**ArpC5-GFP interactors versus GFP alone in uninfected human hTERT-immortalized umbilical vein endothelial cells**

ArpC5 is a subunit of the Arp2/3 complex, which nucleates new actin filaments from the sides of existing ones to build branched actin networks. hTERT-immortalized human umbilical vein endothelial cells were electroporated with GFP-tagged ArpC5 or with GFP alone. Lysates were captured on anti-GFP beads, and the bound proteins were compared so that proteins sticking to GFP or the beads could be separated from partners of ArpC5. These cells were not exposed to bacteria.

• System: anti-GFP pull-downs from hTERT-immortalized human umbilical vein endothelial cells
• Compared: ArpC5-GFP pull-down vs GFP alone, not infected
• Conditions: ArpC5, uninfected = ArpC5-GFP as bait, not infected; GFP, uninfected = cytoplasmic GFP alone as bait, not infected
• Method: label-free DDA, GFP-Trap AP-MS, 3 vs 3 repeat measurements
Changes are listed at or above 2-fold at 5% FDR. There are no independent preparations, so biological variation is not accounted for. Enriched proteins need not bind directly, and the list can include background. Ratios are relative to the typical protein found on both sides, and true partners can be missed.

Of 182 proteins compared, 8 were enriched.

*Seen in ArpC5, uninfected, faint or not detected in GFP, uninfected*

| gene | protein name | replicates detected |
| --- | --- | --- |
| ACTR3 | Actin-related protein 3 | 3/3 |
| ARPC5 | Actin-related protein 2/3 complex subunit 5 | 3/3 |
| ARPC4 | Actin-related protein 2/3 complex subunit 4 | 3/3 |
| ACTR2 | Actin-related protein 2 | 3/3 |
| ARPC1B | Actin-related protein 2/3 complex subunit 1B | 3/3 |
| ARPC2 | Actin-related protein 2/3 complex subunit 2 | 3/3 |
| ARPC3 | Actin-related protein 2/3 complex subunit 3 | 3/3 |
| ARPC1A | Actin-related protein 2/3 complex subunit 1A | 3/3 |

Every subunit of the Arp2/3 complex (ACTR2, ACTR3, ARPC1A, ARPC1B, ARPC2, ARPC3, ARPC4 and ARPC5) was captured only with the ArpC5 bait, which shows that the tagged subunit was built into intact endogenous complexes. The bait was overexpressed from a plasmid, so its level exceeds that of the endogenous protein.